**TGGT1_228470 Ribosomal protein L15 in Toxoplasma gondii**

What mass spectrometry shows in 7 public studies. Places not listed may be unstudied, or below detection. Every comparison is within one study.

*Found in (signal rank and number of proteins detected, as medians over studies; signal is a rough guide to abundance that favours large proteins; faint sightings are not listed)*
• cultured cells  #260 of 2600 (1 study)
• tachyzoites  #390 of 4400 (3 studies, 270 to 1400)

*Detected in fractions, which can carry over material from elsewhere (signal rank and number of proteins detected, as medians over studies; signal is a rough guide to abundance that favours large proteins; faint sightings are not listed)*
• tachyzoites, cytoskeleton  #86 of 980 (1 study)

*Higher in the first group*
• cultured human cells | Toxoplasma gondii infection vs uninfected | quantified only in infected (n=6)

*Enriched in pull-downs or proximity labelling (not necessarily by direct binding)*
• streptavidin pull-downs of biotinylated proteins from Toxoplasma gondii RH tachyzoites | TgTEP-TurboID vs wild type, 30 min biotin | 3.6× (n=3)